## Danio rerio Rab GDP dissociation inhibitor (gdi2)

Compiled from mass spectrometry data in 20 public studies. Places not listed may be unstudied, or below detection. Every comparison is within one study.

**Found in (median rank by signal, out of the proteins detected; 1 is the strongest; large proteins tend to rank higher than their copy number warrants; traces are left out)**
PAC2 cells | #100 of 6400 (1 study)
sperm | #120 of 4700 (1 study)
testis | #90 of 1100 (1 study)
liver | #160 of 3000 (2 studies, 100 to 210)
atrium | #210 of 5300 (1 study)
endothelial cells | #140 of 2000 (1 study)
ventricle | #260 of 5000 (1 study)
larval trunk | #300 of 5700 (1 study)
gut | #87 of 480 (1 study)
eye | #170 of 1700 (2 studies, 120 to 210)
larva | #260 of 3700 (2 studies, 160 to 360)
telencephalon | #160 of 700 (1 study)
heart | #250 of 1200 (1 study)
tectum and habenula | #230 of 720 (1 study)
embryo | #380 of 1500 (1 study)
heart ventricle | #260 of 440 (1 study)
medulla oblongata | #300 of 580 (1 study)
gastrointestinal tract | #680 of 1700 (1 study)
heart atrium | #490 of 830 (1 study)

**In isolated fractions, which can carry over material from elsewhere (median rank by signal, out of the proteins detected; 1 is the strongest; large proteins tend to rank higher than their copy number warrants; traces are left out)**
lens, nucleus | #140 of 1500 (1 study)
lens, cortex | #220 of 1600 (1 study)
skeletal muscle, mitochondria | #210 of 1100 (1 study)